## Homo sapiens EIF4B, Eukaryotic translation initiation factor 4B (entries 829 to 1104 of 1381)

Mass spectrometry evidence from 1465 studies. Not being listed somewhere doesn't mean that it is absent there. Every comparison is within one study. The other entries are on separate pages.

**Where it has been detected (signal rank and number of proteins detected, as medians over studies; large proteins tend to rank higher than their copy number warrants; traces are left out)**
parietal cortex  rank 2300 of 3700 (1 study)
skeletal muscle myotubes  rank 2300 of 3600 (1 study)
NCI-H660 cells  rank 3700 of 9500 (1 study)
PEO1 cells  rank 3100 of 6300 (1 study)
placenta barrier model  rank 3300 of 7000 (1 study)
craniopharyngioma  rank 2500 of 3600 (1 study)
aortic valve  rank 2600 of 3800 (1 study)
nasal mucosa  rank 2600 of 4000 (1 study)

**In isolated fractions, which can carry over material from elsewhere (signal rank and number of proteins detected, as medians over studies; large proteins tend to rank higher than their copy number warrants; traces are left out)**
Huh7 cells, cytoplasm  rank 77 of 5700 (1 study)
stomach, ultrafiltrate below 10 kDa  rank 72 of 1700 (1 study)
K562 cells, NP-40-soluble fraction  rank 140 of 5400 (1 study)
HEK293T cells, gel filtration complex fractions  rank 100 of 1500 (1 study)
colorectal cancer cell lines, culture medium  rank 170 of 4100 (1 study)
fibroblasts, cytosol  rank 220 of 6100 (1 study)
fibroblasts, cytosol (Homo sapiens with Murine respirovirus)  rank 240 of 5900 (1 study)
lung cancer cell lines, culture medium  rank 230 of 4100 (1 study)
PANC-1 cells, culture medium  rank 220 of 2800 (1 study)
BLaER1 cells, chromatin  rank 310 of 4800 (1 study)
hippocampus, lysis buffer extract  rank 300 of 4300 (1 study)
cancer-associated fibroblasts, culture medium  rank 290 of 4100 (1 study)
SUIT-2 cells, culture medium  rank 200 of 1900 (1 study)
KU812 cells, RNA-binding proteome  rank 180 of 1400 (1 study)
fibroblasts, organelles  rank 400 of 6700 (1 study)
fibroblasts, organelles (Homo sapiens with Murine respirovirus)  rank 400 of 6700 (1 study)
NALM-6 cells, SMA-resistant membranes  rank 120 of 580 (1 study)
NCI-H2081 cells, culture medium  rank 190 of 1400 (1 study)
HL-60 cells, SMA-resistant membranes  rank 190 of 1400 (1 study)
BxPC-3 cells, culture medium  rank 260 of 2600 (1 study)
ASC52telo cells, extracellular vesicles  rank 330 of 3700 (1 study)
A549 cells, culture medium  rank 290 of 2900 (2 studies, 190 to 390)
stomach, ultrafiltrate fraction (<10 kDa)  rank 120 of 410 (1 study)
foreskin fibroblasts, cytoplasm  rank 440 of 5900 (1 study)
pancreatic stellate cells, culture medium  rank 270 of 2100 (1 study)
iPSC-derived motor neurons, synaptosomes  rank 350 of 3300 (1 study)
OE21 cells, culture medium  rank 210 of 1200 (1 study)
HEK293 cells, culture medium  rank 310 of 2500 (1 study)
pancreatic cancer cell lines, culture medium  rank 400 of 4100 (1 study)
HS-5 cells, culture medium  rank 280 of 1900 (1 study)
KM12L4a cells, culture medium  rank 330 of 2700 (1 study)
U937 cells, culture medium  rank 300 of 2100 (1 study)
HBEC34-KT cells, culture medium  rank 240 of 1400 (1 study)
T47D cells, mitochondria  rank 300 of 2100 (1 study)
brain microvascular endothelial cells, culture medium  rank 280 of 1700 (1 study)
HEK293 cells, cytosol  rank 420 of 3500 (1 study)
HNSCC cell lines, culture medium  rank 390 of 3000 (1 study)
frontal cortex, sarkosyl-insoluble fraction  rank 200 of 720 (1 study)
pancreatic cancer stem cells, culture medium  rank 280 of 1400 (1 study)
Huh7 cells, culture medium  rank 280 of 1400 (1 study)
fibroblasts, nucleus  rank 630 of 6600 (1 study)
MDS-L cells, nucleus  rank 380 of 2400 (1 study)
H1975 cells, culture medium  rank 270 of 1200 (1 study)
HCT116 cells, cytoplasm  rank 430 of 3000 (2 studies, 350 to 510)
iPSC-derived astrocytes, culture medium  rank 450 of 3100 (1 study)
U2OS cells, nucleus  rank 450 of 3100 (1 study)
Jurkat cells, nucleus  rank 360 of 1900 (1 study)
THP-1 macrophages, culture medium  rank 290 of 1200 (2 studies, 220 to 360)
hippocampus, RIPA buffer extract  rank 540 of 4200 (1 study)
fibroblasts, nucleus (Homo sapiens with Murine respirovirus)  rank 690 of 6600 (1 study)
A549 cells, nucleus  rank 340 of 1500 (1 study)
MDA-MB-231 cells, cytosol  rank 560 of 4200 (1 study)
MDA-MB-231 cells, membranes  rank 570 of 4300 (1 study)
retina, lysis buffer extract  rank 580 of 4400 (1 study)
cancer-associated myofibroblasts, culture medium  rank 280 of 1000 (1 study)
pancreatic cancer cell lines, cell surface  rank 530 of 3600 (1 study)
LN-308 cells, culture medium  rank 290 of 1100 (1 study)
KE-37 cells, centrosomes  rank 500 of 3000 (1 study)
MDA-MB-231 cells, mitochondria  rank 430 of 2100 (1 study)
HEK293T cells, microsomes  rank 760 of 6400 (1 study)
HepG2 cells, culture medium  rank 320 of 1100 (1 study)
pancreatic ductal adenocarcinoma cells, secretome  rank 540 of 3100 (1 study)
U2OS cells, mitochondrial membranes  rank 580 of 3600 (1 study)
engineered vascular tissue, soluble extract  rank 880 of 8100 (1 study)
HEK293F cells, cytosol  rank 530 of 2900 (1 study)
apoptotic bodies, extracellular vesicles  rank 470 of 2200 (1 study)
pancreatic cancer cells, culture medium  rank 360 of 1300 (1 study)
MIA PaCa-2 cells, culture medium  rank 520 of 2600 (2 studies, 420 to 610)
HCC4018 cells, culture medium  rank 390 of 1500 (1 study)
fetal cortex cerebroids, cellular CHAPS-soluble fraction  rank 530 of 2700 (1 study)
MEG-01 cells, secretome  rank 510 of 2300 (1 study)
U2OS cells, microtubule-enriched residue  rank 560 of 2800 (1 study)
3D bone model, culture medium  rank 510 of 2300 (1 study)
HEK293 cells, nucleoplasm  rank 650 of 3700 (2 studies, 650 to 660)
LS1034 cells, culture medium  rank 830 of 5700 (1 study)
Huh7 cells, nucleus  rank 720 of 4200 (1 study)
colorectal cancer organoids, culture medium  rank 680 of 3700 (1 study)
HEK293 cells, soluble fraction  rank 740 of 4300 (1 study)
Jurkat cells, extracellular vesicles  rank 770 of 4600 (1 study)
retina, RIPA buffer extract  rank 790 of 4600 (1 study)
MDA-MB-231 cells, culture medium  rank 600 of 2500 (2 studies, 480 to 730)
glioblastoma cells, culture medium  rank 600 of 2400 (1 study)
nasal epithelial cells, mucus  rank 780 of 4000 (1 study)
umbilical vein endothelial cells, mitochondria (Homo sapiens with Acinetobacter baumannii)  rank 630 of 2600 (1 study)
RPE1 cells, DNA-protein cross-links  rank 590 of 2200 (1 study)
mesenchymal stromal cells, extracellular vesicles  rank 600 of 2200 (1 study)
HCT116 cells, membranes  rank 800 of 3800 (1 study)
brain microvascular endothelial cells, extracellular vesicles  rank 710 of 2900 (1 study)
C-33 A cells, cytoplasm  rank 660 of 2300 (1 study)
SW480 cells, culture medium  rank 1000 of 5100 (1 study)
kidney organoids, cellular fraction  rank 910 of 4100 (1 study)
bronchial epithelial cells, mucus  rank 910 of 4000 (1 study)
blood plasma, depleted of abundant proteins  rank 880 of 3500 (2 studies, 520 to 1200)
cerebral cortex, synaptoneurosomes  rank 1100 of 5400 (1 study)
HCT116 cells, nucleus  rank 890 of 3500 (1 study)
angular gyrus, sarkosyl-insoluble fraction  rank 950 of 4000 (1 study)
HEK293T cells, extracellular vesicles  rank 990 of 4200 (1 study)
rhabdomyosarcoma cells, membranes  rank 1000 of 4500 (1 study)
iPSC-derived cardiac fibroblast matrix, decellularized extracellular matrix  rank 1200 of 5700 (1 study)
BEAS-2B cells, nucleus  rank 960 of 3600 (1 study)
BEAS-2B cells, cytoplasm  rank 1000 of 3800 (1 study)
HEK293 cells, Sarkosyl-soluble fraction  rank 950 of 3300 (1 study)
SU-DHL-5 cells, chromatin  rank 1000 of 3400 (1 study)
MDA-MB-231 cells, nucleus  rank 1200 of 4600 (1 study)
foreskin fibroblasts, nucleus  rank 1200 of 4500 (1 study)
HEK293F cells, cytoplasm  rank 1400 of 5700 (1 study)
HEK293 cells, mitochondria  rank 1600 of 7000 (2 studies, 1300 to 1900)
IMR-90 cells, insoluble fraction  rank 1700 of 7300 (1 study)
IMR-90 cells, soluble fraction  rank 1800 of 7100 (1 study)
A549 cells, early endosomes (Homo sapiens with Influenza A virus)  rank 2200 of 7400 (1 study)

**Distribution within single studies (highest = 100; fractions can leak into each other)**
haematopoietic and lymphoid cancer cell lines 100, large intestine cancer cell lines 57, stomach cancer cell lines 53, kidney cancer cell lines 53, down to thyroid cancer cells 26
PC-3 cells 100, RERF-LC-KJ cells 84, ABC-1 cells 22
LCC2 cells 100, MCF7 cells 75, SK-BR-3 cells 68, HCC1954 cells 63, down to HCC1187 cells 48
HEL92.1.7 cells 100, SET-2 cells 93, UT-7 cells 81, NB4 cells 78, down to KG-1a cells 36
RPMI-8402 cells 100, Kasumi-9 cells 89, MOLT-4 cells 86, MN-60 cells 83, down to MHH-CALL-4 cells 29
fractions of trophectoderm stem cells: whole 100
HuH-1 cells 100, HLE cells 94, HLF cells 75, PH5CH hepatocytes 67, down to SNU-182 cells 30
SW1990 cells 100, PANC-1 cells 85, AsPC-1 cells 79, HPAC cells 56, down to MIA PaCa-2 cells 53
U2OS cells 100, K562 cells 63, MCF7 cells 63, A549 cells 63, down to Jurkat cells 13
HuH-1 cells 100, HLE cells 93, PH5CH-LTm cells 90, PH5CM-LTb1 cells 74, down to SNU-182 cells 30
GIN28 cells membranes 100, GIN8 cells membranes 79, GIN31 cells membranes 58, astrocytes membranes 46
PANC-1 cells 100, PANC-1 and stellate cell co-culture 90, pancreatic stellate cells 22
T47D cells mitochondria 100, MDA-MB-231 cells mitochondria 61, MCF-12F cells mitochondria 13
fractions of HEK293T cells: whole 100, microsomes 67, REEP5-positive ER membrane vesicles 42
fractions of HEK293T cells: whole 100, SEC61b-positive ER membrane vesicles 58, microsomes 52
fractions of MDA-MB-231 cells: large extracellular vesicles 100, small extracellular vesicles 48, motile vesicles 27, blebbisomes 18

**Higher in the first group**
CR-1-31-B (10 nM, 36 h) vs DMSO [BRAF-inhibitor-resistant human A375R melanoma cells selected with PLX4032]: 1.6x (n=4)
TGS1 knockdown vs control shRNA [human acute myeloid leukaemia cells]: 2.2x (n=3)
Crohn's disease affected area vs control [ascending colon biopsies from pediatric patients]: 1.6x (n=32)
ulcerative colitis affected area vs control [ascending colon biopsies from pediatric patients]: 1.7x (n=30)
EBV infection (2 days) vs uninfected [primary B cells isolated from human peripheral blood and cultured]: 1.6x (n=3)
EBV infection (4 days) vs uninfected [primary B cells isolated from human peripheral blood and cultured]: 1.4x (n=3)
EBV infection (7 days) vs uninfected [primary B cells isolated from human peripheral blood and cultured]: 1.3x (n=3)
SARS-CoV-2 infection (24 h) vs mock [human Calu-3 cells]: 1.7x (n=3)
day 43 vs day 0 of differentiation [human cerebral organoids derived from stem cells]: 1.5x (n=4)
day 70 vs day 0 of differentiation [human cerebral organoids derived from stem cells]: 1.6x (n=4)
day 120 vs day 0 of differentiation [human cerebral organoids derived from stem cells]: 1.5x (n=4)
48 h after BCR stimulation vs before stimulation [primary chronic lymphocytic leukemia B cells from peripheral blood of patients, cultured ex vivo]: 1.8x (n=6)
96 h after BCR stimulation vs before stimulation [primary chronic lymphocytic leukemia B cells from peripheral blood of patients, cultured ex vivo]: 1.7x (n=6)
5 µM FRB44 vs untreated [patient-derived GNS166 glioma stem cells cultured as adherent neural stem cell cultures]: 1.8x (n=4)
MARCHF6 knockout vs non-targeting control [human HEK293T cells]: 1.5x (n=3)
iPSC 201B7 vs parental dermal fibroblasts [human induced pluripotent stem cells 201B7 vs human dermal fibroblasts HDF1388 in culture]: 1.8x (n=3)
aortic valve stenosis vs mitral valve regurgitation [left ventricular myocardial tissue of human adults]: 1.9x (n=17)
hepatocellular carcinoma vs intrahepatic cholangiocarcinoma on normal liver [fresh-frozen tumour tissue from patients with liver or bile duct cancers]: 5x (n=6)
M2 macrophages vs monocytes [monocyte-derived myeloid cells from healthy human blood donors vs monocytes from healthy human blood donors]: 2x (n=3)
stimulation (anti-CD3/CD28, IL-12, IL-18, 18 h) vs IL-2 only [IL-2 expanded human MAIT cells isolated from blood and cultured]: 1.6x (n=4)
palbociclib (7 days) vs DMSO [serum-free culture medium of human MDA-MB-231 breast cancer cells]: 1.3x (n=3)
wild-type COX4I1 cDNA vs empty vector [mitochondria isolated from COX4I1-knockout human MOLM-13 leukemia cells]: 1.3x (n=3)
DNMT3L knockout vs wild type [chromatin-enriched fraction of human H9 naive pluripotent stem cells]: 2.1x (n=3)
CREB knockdown vs control [human neuroblastoma cells]: 1.9x (n=3)
12 h after enzymatic dissociation vs undissociated monolayer [human induced pluripotent stem cell-derived retinal pigment epithelium monolayers]: 1.4x (n=3)
48 h after enzymatic dissociation vs undissociated monolayer [human induced pluripotent stem cell-derived retinal pigment epithelium monolayers]: 1.4x (n=3)
TNF plus cycloheximide (24 h) vs before treatment [culture supernatant of human THP-1 cells]: 1.7x (n=4)
reconditioning with whole blood vs decellularized [tissue-engineered human veins]: 1.6x (n=15)

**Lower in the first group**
actinomycin D + nutlin-3a vs untreated [human A549 lung carcinoma cells (lysate)]: 2.2x (n=3)
bleomycin (60 ug/mL, 72 h) vs DMSO control [human A549 lung adenocarcinoma cells]: 1.5x (n=5)
triciribine (6 h) vs DMSO (6 h) [human ALL-SIL T-cell acute lymphoblastic leukemia cells]: 1.3x (n=4)
adipogenic differentiation (14 days) vs undifferentiated [human bone marrow-derived mesenchymal stromal cells expanded in culture]: 2.8x (n=5)
bone marrow (immature) reticulocytes vs circulating reticulocytes [human bone marrow reticulocytes vs human circulating reticulocytes isolated from peripheral blood]: 2x (n=4)
cortical organoids (IDMA medium) vs undifferentiated iPSCs [10-week cortical organoids differentiated from human induced pluripotent stem cells vs human induced pluripotent stem cells (UCLiOO017-A-1 line)]: 3.6x (n=3)
cortical organoids (BrainPhys medium) vs undifferentiated iPSCs [10-week cortical organoids differentiated from human induced pluripotent stem cells vs human induced pluripotent stem cells (UCLiOO017-A-1 line)]: 13x (n=3)
STM METTL3 inhibitor vs DMSO [cultured human cells]: 1.4x (n=4)
60 days of differentiation vs undifferentiated stem cells [human neocortex-derived neuroepithelial stem cell cultures]: 1.9x (n=3)
120 days of differentiation vs undifferentiated stem cells [human neocortex-derived neuroepithelial stem cell cultures]: 1.7x (n=2)
rosiglitazone vs solvent control [adipocytes differentiated in culture from stromal vascular fraction cells of human subcutaneous adipose tissue]: 2x (n=7)
embryoid body differentiation vs undifferentiated stem cells [embryoid bodies differentiated from human HS980 embryonic stem cells vs human HS980 embryonic stem cells]: 1.3x (n=3)
doxycycline-induced EWSR1-ERG knockdown vs untreated [human EW-3 Ewing sarcoma cells with doxycycline-inducible EWSR1-ERG shRNA]: 1.5x (n=3)
IFNα2a vs untreated, in USP18 knockout [human HAP1 cells]: 1.5x (n=3)
TGFB1 (10 ng/mL, 48 h) vs untreated [human HCCLM3 hepatocellular carcinoma cells]: 1.7x (n=3)
MRPS27 knockout vs wild type [human HEK293 cells]: 1.6x (n=4)
MRPS31 knockout vs wild type [human HEK293 cells]: 2.3x (n=4)
MG132 vs DMSO in cysteine-free medium [human HEK293T cells]: 1.5x (n=4)
14 days on 2D polystyrene vs day 0 [CD34-positive hematopoietic stem cells from mobilized peripheral blood of healthy donors, expanded in vitro]: 1.7x (n=4)
14 days on 3D PDMS scaffolds vs day 0 [CD34-positive hematopoietic stem cells from mobilized peripheral blood of healthy donors, expanded in vitro]: 1.6x (n=4)
day 11 vs day 7 of culture [human hematopoietic stem cells cultured ex vivo]: 2x (n=4)
day 12 of hepatogenic differentiation vs day 0 undifferentiated [human induced pluripotent stem cells undergoing hepatogenic differentiation]: 2.1x (n=4)
day 12 of HC3X differentiation vs day 0 undifferentiated [human induced pluripotent stem cells undergoing hepatogenic differentiation]: 2.2x (n=4)
day 20 of HC3X differentiation vs day 0 undifferentiated [human induced pluripotent stem cells undergoing hepatogenic differentiation]: 2.7x (n=4)
MG132 (from 2 h after infection) vs no MG132, in vaccinia virus infection at 12 h [human HFFF-TERT fibroblasts]: 1.3x (n=3)
ionizing radiation-induced senescence vs proliferating cells [human hTERT RPE-1 retinal pigment epithelial cells]: 1.6x (n=4)
Ngn2-induced neurons (18 days) vs hiPSCs [human hiPSC-derived Ngn2-induced neurons vs human hiPSCs]: 4.4x (n=2)
differentiation time point 10 vs time point 1 [human iPSC-derived NGN2-induced glutamatergic neurons]: 2.2x (n=2)
day 2 vs day 0 of neuronal differentiation [H9 human embryonic stem cells differentiating into induced neurons by NGN2 induction]: 1.4x (n=2)
day 4 vs day 0 of neuronal differentiation [H9 human embryonic stem cells differentiating into induced neurons by NGN2 induction]: 1.8x (n=2)
day 6 vs day 0 of neuronal differentiation [H9 human embryonic stem cells differentiating into induced neurons by NGN2 induction]: 1.8x (n=2)
day 8 vs day 0 of neuronal differentiation [H9 human embryonic stem cells differentiating into induced neurons by NGN2 induction]: 1.9x (n=2); this study has 2 more such comparisons
9 days of differentiation vs undifferentiated iPSCs [human iPSC-derived NGN2-induced glial-free excitatory neurons (igNeurons) differentiated from iPSCs]: 2.7x (n=3)
day 40 neurons vs undifferentiated iPSCs [human iPSC-derived NGN2-induced glial-free excitatory neurons (igNeurons) differentiated from iPSCs]: 2.8x (n=3)
day 7 of neuronal induction vs undifferentiated iPSCs [human iPSC-derived cells carrying doxycycline-inducible NGN2, cultured feeder-free]: 2x (n=3)
day 14 of neuronal induction vs undifferentiated iPSCs [human iPSC-derived cells carrying doxycycline-inducible NGN2, cultured feeder-free]: 2.9x (n=3)
pro-fibrotic conditions (no bFGF, higher seeding density) vs control (bFGF) [decellularized extracellular matrix deposited by iPSC-derived cardiac fibroblasts]: 2.4x (n=3)
day 60 vs day 5 of maturation, wild type [human iPSC-derived cardiomyocytes]: 2.7x (n=3)
day 60 vs day 5 of maturation, cTnC D65A mutant [human iPSC-derived cardiomyocytes]: 2.2x (n=3)
day 17 of differentiation vs day 0 [human induced pluripotent stem cells differentiated into keratinocytes in culture]: 2.3x (n=5)
day 3 of neuronal differentiation vs undifferentiated iPSCs [human KOLF2.1J iPSCs differentiated into neurons in culture]: 1.9x (n=5)
day 7 of neuronal differentiation vs undifferentiated iPSCs [human KOLF2.1J iPSCs differentiated into neurons in culture]: 2.5x (n=5)
day 10 of neuronal differentiation vs undifferentiated iPSCs [human KOLF2.1J iPSCs differentiated into neurons in culture]: 1.8x (n=5)
day 14 of neuronal differentiation vs undifferentiated iPSCs [human KOLF2.1J iPSCs differentiated into neurons in culture]: 2.1x (n=5); this study has 2 more such comparisons
day 5 vs day 0 of doxycycline-induced NGN3 differentiation [human NGN3-inducible iPSC-derived neurons (NGN3m line) differentiated in culture]: 2.6x (n=3)
day 5 vs day 3 of doxycycline-induced NGN3 differentiation [human NGN3-inducible iPSC-derived neurons (NGN3m line) differentiated in culture]: 1.9x (n=3)
HSV-1 (MOI 0.1, 5 days) vs mock infection [human iPSC-derived (KOLF2.1J) neurons differentiated for 21 days]: 1.8x (n=3)
HSV-1 (MOI 1, 5 days) vs mock infection [human iPSC-derived (KOLF2.1J) neurons differentiated for 21 days]: 2.8x (n=3)
day 7 of differentiation vs day 0 iPSCs [human Ff-I01 iPSCs differentiated into hepatocyte-like cells in 2D culture]: 2x (n=3)
day 9 of differentiation vs day 0 iPSCs [human Ff-I01 iPSCs differentiated into hepatocyte-like cells in 2D culture]: 1.8x (n=3)
day 11 of differentiation vs day 0 iPSCs [human Ff-I01 iPSCs differentiated into hepatocyte-like cells in 2D culture]: 1.7x (n=3)
day 13 of differentiation vs day 0 iPSCs [human Ff-I01 iPSCs differentiated into hepatocyte-like cells in 2D culture]: 1.8x (n=3); this study has 2 more such comparisons
chronic BRAF-inhibitor resistant vs parental, both DMSO-treated [human K029A melanoma cells]: 1.3x (n=3)
PMA vs untreated, in SNORD127-inactivated cells [human K562 cells with SNORD127 gene inactivated]: 2.1x (n=3)
PMA vs untreated, in SNORD98-inactivated cells [human K562 cells with SNORD98 gene inactivated]: 1.7x (n=4)
PMA vs untreated, in SNORD91A-inactivated cells [human K562 cells with SNORD91A gene inactivated]: 1.7x (n=4)
differentiation day 3 (72 h) vs proliferating myoblasts (day -1) [immortalized human KM155C25 skeletal muscle satellite cells]: 1.6x (n=3)
differentiation day 4 (96 h) vs proliferating myoblasts (day -1) [immortalized human KM155C25 skeletal muscle satellite cells]: 1.7x (n=3)
severe alcohol-related hepatitis vs healthy liver [RIPA-soluble protein fraction of human liver tissue]: 2.4x (n=11)
LNCaP prostate cancer cells vs benign RWPE-1 cells, both in MEM [human LNCaP prostate cancer cells vs human RWPE-1 benign prostate epithelial cells]: 1.7x (n=3)
day 15 of differentiation vs day 0, wild type [human LUHMES cells differentiated towards neurons in culture]: 2.1x (n=3)
palbociclib (7 days) vs DMSO, in serum-containing medium [human MDA-MB-231 breast cancer cells]: 1.5x (n=2)
CPYPP (10 µM, 24 h) vs untreated [human MDA-MB-435 cells]: 2.4x (n=2)
100 nM crenolanib vs DMSO control [human MOLM-14 acute myeloid leukemia cells]: 1.3x (n=3)
100 nM crenolanib vs DMSO control [extracellular vesicles secreted by human MOLM-14 acute myeloid leukemia cells]: 1.7x (n=3)
10 nM crenolanib plus 50 nM HPI-1 vs DMSO control [extracellular vesicles secreted by human MOLM-14 acute myeloid leukemia cells]: 1.7x (n=3)
differentiation time point 10 vs time point 1 [human iPSC-derived patterned motor neurons]: 2.3x (n=2)
neural progenitor cells vs pluripotent stem cells [neural progenitor cells differentiated from human induced pluripotent stem cells vs human induced pluripotent stem cells]: 1.6x (n=6)
5 uM brequinar (24 h) vs DMSO [human PaTu-8902 pancreatic cancer cells]: 1.3x (n=3)
500 nM brequinar (7 days) vs DMSO [human PaTu-8902 pancreatic cancer cells]: 1.6x (n=3)
5 uM brequinar (7 days) vs DMSO [human PaTu-8902 pancreatic cancer cells]: 1.8x (n=3)
5 uM brequinar (24 h) vs DMSO [human PaTu-8988T pancreatic cancer cells]: 1.4x (n=3)
hypoxia (1% O2, 24 h) vs normoxia (20% O2, 24 h) [primary proximal tubular epithelial cells cultured from human kidney]: 1.3x (n=3)
day 3 vs day 0 of neuronal induction, 2D culture [human ReNcell neural stem cells differentiated into neurons]: 1.6x (n=2)
day 8 vs day 0 of neuronal induction, 2D culture [human ReNcell neural stem cells differentiated into neurons]: 1.9x (n=2)
day 18 vs day 0 of neuronal induction, 2D culture [human ReNcell neural stem cells differentiated into neurons]: 2.2x (n=2)
day 3 vs day 0 of neuronal induction, 3D culture [human ReNcell neural stem cells differentiated into neurons]: 1.6x (n=2); this study has 2 more such comparisons
CTCF degradation by IAA (48 h) vs untreated [human SEM B-cell acute lymphoblastic leukemia cells carrying an auxin-inducible degron on CTCF]: 1.3x (n=3)
retinoic acid in 10% FBS for 6 days vs undifferentiated [human SH-SY5Y neuroblastoma cells]: 2.1x (n=3)
retinoic acid then retinoic acid plus TPA in 10% FBS for 6 days vs undifferentiated [human SH-SY5Y neuroblastoma cells]: 2.1x (n=3)
retinoic acid in 3% FBS for 6 days vs undifferentiated [human SH-SY5Y neuroblastoma cells]: 2x (n=3)
retinoic acid then retinoic acid plus TPA in 3% FBS for 6 days vs undifferentiated [human SH-SY5Y neuroblastoma cells]: 1.7x (n=3)
2 days after wounding vs 1 day after wounding [full-thickness skin biopsies from leg wounds of healthy older adults]: 1.7x (n=14)
7 days after wounding vs 1 day after wounding [full-thickness skin biopsies from leg wounds of healthy older adults]: 1.4x (n=14)
EPEC-1 TirAA infection (2 h) vs uninfected [human SNU-C5 colorectal cancer cells]: 1.3x (n=2)
FB23-2 (8 µM, 24 h) vs DMSO [patient-derived SU-DIPGXIII diffuse midline glioma cells]: 1.5x (n=3)
20 nm ammonium gold nanoparticles (15 µg/mL, 24 h) vs untreated [undifferentiated human THP-1 monocytic cells]: 1.7x (n=3)
DON vs untreated [human U1 promonocytic cells latently infected with HIV-1]: 1.4x (n=3)
DON plus prostratin vs untreated [human U1 promonocytic cells latently infected with HIV-1]: 1.4x (n=3)
DON vs untreated [human U937 promonocytic cells]: 1.6x (n=3)
DON plus prostratin vs untreated [human U937 promonocytic cells]: 1.6x (n=3)

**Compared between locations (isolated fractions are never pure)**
embryonal carcinoma cells vs foreskin fibroblasts [Homo sapiens]: 2.3x higher (n=3)
late vs early endosomes, infected without amphotericin B [Homo sapiens A549 cells]: 1.8x lower (n=3)
density fraction 4 (endo-lysosomal-enriched EVs) vs fraction 1 (plasma membrane-enriched EVs) [extracellular vesicles isolated by density gradient from postmortem brain tissue of individuals with Alzheimer's disease]: 2.4x lower (n=8)
nucleus vs cytosol, resting cells [Homo sapiens CD4+ T cells]: 3.4x lower (n=3)
membrane/organelle fraction vs cytosol, resting cells [Homo sapiens CD4+ T cells]: 2.6x lower (n=3)
isolated cerebral vessels vs bulk cortical tissue [cortical brain tissue of healthy adult humans]: 5.7x lower (n=4)
fibroblasts vs embryonic stem cells [Homo sapiens]: 2.3x lower (n=3)
fibroblastic foci vs IPF alveoli [laser-capture microdissected formalin-fixed lung tissue from humans]: 4.5x higher (n=12)
foreskin fibroblasts vs HS980 embryonic stem cells [Homo sapiens]: 1.3x lower (n=3)
nuclear vs cytoplasmic fraction, mock-infected [Homo sapiens foreskin fibroblasts]: 2.5x lower (n=3)
nuclear fraction vs cytoplasmic fraction [Homo sapiens HEK293F cells]: 4.2x lower (n=4)
microsomes vs cell lysate [human HEK293T cells expressing cleavable epitope-tagged REEP5]: 1.6x lower (n=3)
microsomes vs cell lysate [human HEK293T cells expressing cleavable epitope-tagged SEC61b]: 1.9x lower (n=3)
KURAMOCHI vs NIHOVCAR3 cells [Homo sapiens]: 1.7x lower (n=6)
MoVes vs small EVs [extracellular vesicles from human MDA-MB-231 breast cancer cells]: 1.7x lower (n=3)
tumor cell compartment vs stroma compartment, primary tumor [Homo sapiens]: 5.1x higher (n=12)
small extracellular vesicles vs cell lysate [human SW480 colorectal cancer cells]: quantified only in SW480 lysate (n=3)
small extracellular vesicles vs cell lysate [human SW620 colorectal cancer cells]: 6.3x lower (n=3)
large extracellular vesicles vs cell lysate [human SW620 colorectal cancer cells]: 4.1x lower (n=3)
small membrane-bound remnants vs cell lysate [human SW620 colorectal cancer cells]: 5x lower (n=3)
extracellular vesicles vs whole cell lysate [Homo sapiens trophectoderm stem cells]: 3.2x lower (n=6)

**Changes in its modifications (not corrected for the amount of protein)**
K223 acetylation (P23588): MS-275 (3 µM, 24 h) vs untreated [human HAP1 cells]: 1.4x higher (n=3)
K386 acetylation (P23588): HDAC3 knockout with catalytically inactive HDAC3 vs wild type [human HAP1 cells]: 1.5x lower (n=3)